**ATP5 (ATP synthase subunit 5, mitochondrial), Saccharomyces cerevisiae [P09457]**

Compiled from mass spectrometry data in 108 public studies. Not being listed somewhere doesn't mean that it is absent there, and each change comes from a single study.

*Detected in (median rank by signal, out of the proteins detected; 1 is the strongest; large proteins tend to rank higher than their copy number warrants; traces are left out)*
- meiotic cells | no. 73 of 2600 (1 study)
- colonies | no. 140 of 2500 (1 study)
- cultured cells | no. 420 of 2900 (88 studies, middle half 270 to 640)

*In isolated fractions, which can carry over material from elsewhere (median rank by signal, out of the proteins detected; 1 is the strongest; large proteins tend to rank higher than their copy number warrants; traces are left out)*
- cultured cells, mitochondria | no. 45 of 2600 (7 studies, 12 to 140)
- cultured cells, 3,000 g pellet | no. 110 of 3900 (1 study)
- cultured cells, 1,000 g pellet | no. 130 of 3900 (1 study)
- cultured cells, 6,000 g pellet | no. 290 of 4000 (1 study)
- cultured cells, crude membranes | no. 330 of 3500 (1 study)
- cultured cells, nucleus | no. 420 of 3400 (2 studies, 110 to 720)
- cultured cells, insoluble fraction | no. 420 of 3000 (2 studies, 280 to 560)
- cultured cells, vacuoles | no. 320 of 1600 (4 studies, 110 to 370)
- cultured cells, soluble fraction | no. 430 of 2700 (2 studies, 280 to 590)

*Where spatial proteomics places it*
- mitochondrion | yeast cells

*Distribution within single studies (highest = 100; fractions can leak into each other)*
- fractions of cultured cells: whole 100, crude membranes 98, ER membranes, Rtn1 immunoisolation 60, carbonate-washed membranes 16
- fractions of cultured cells: 3,000 g pellet 100, 1,000 g pellet 84, 6,000 g pellet 23, 12,000 g pellet 1

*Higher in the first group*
- ethanol vs glucose as carbon source, wild type, in Saccharomyces cerevisiae cells: 7.6x (n=4)
- oleate vs glucose as carbon source, in whole cells of Saccharomyces cerevisiae strain BY4741: 2x (n=4)

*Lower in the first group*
- nitrogen limitation (C/N 50) vs carbon limitation, in Saccharomyces cerevisiae chemostat cultures at dilution rate 0.2 per hour: 1.4x (n=2)
- 12 °C vs 30 °C, in Saccharomyces cerevisiae bioethanol strain Ethanol Red grown in anaerobic glucose-limited chemostats: 7.8x (n=3)
- 42 °C for 60 min vs 25 °C, Hsf1-depleted Msn2/4-deleted cells, in Saccharomyces cerevisiae cells: 2.2x (n=3)
- 37 °C for 60 min vs 25 °C, Hsf1-depleted Msn2/4-deleted cells, in Saccharomyces cerevisiae cells: 1.7x (n=3)
- 2 h recovery vs YPE growth, wild type, in Saccharomyces cerevisiae cells: 1.8x (n=3)

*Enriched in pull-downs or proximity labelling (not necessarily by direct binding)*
- Pat1-TAP pull-down vs total extract, in TAP-tag purifications from Saccharomyces cerevisiae cells vs total protein extract of Saccharomyces cerevisiae cells: 12x (n=3)
- Atg11-3GFP pull-down vs GFP alone, in anti-GFP pull-downs from phosphate-starved (8 h) Saccharomyces cerevisiae cells: 3.7x (n=4)
- intermembrane space APEX vs no APEX, wild type, in streptavidin pull-downs of biotinylated proteins from isolated mitochondria of Saccharomyces cerevisiae: 7x (n=4)
- Aim11-HA pull-down vs empty vector, in anti-HA immunoprecipitates from isolated mitochondria of Saccharomyces cerevisiae: quantified only in Aim11-HA (n=2)